F2D6E9 – Predicted protein in Hordeum vulgare

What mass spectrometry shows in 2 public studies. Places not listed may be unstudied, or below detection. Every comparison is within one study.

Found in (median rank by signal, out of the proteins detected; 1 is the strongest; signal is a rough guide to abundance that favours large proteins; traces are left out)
* shoot [no. 500 of 1800 (1 study)]
* root [no. 560 of 1900 (1 study)]

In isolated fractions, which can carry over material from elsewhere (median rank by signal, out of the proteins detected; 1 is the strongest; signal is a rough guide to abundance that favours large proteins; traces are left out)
* root tip, chromosome-depleted fraction [no. 310 of 4200 (1 study)]
* root tip, chromosomes [no. 380 of 3400 (1 study)]